Title: Solanum lycopersicum Translation elongation factor EF1B beta/delta subunit guanine nucleotide exchange domain-containing protein (A0A3Q7JQE3)

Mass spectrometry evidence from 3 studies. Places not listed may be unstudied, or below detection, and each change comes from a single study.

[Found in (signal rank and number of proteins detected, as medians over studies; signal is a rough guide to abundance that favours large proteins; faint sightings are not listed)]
* stamen	#130 of 2100 (1 study)
* leaf	#1200 of 2100 (1 study)

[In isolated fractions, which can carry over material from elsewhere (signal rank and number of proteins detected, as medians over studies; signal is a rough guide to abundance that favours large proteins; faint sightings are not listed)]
* phloem exudate	#140 of 1900 (1 study)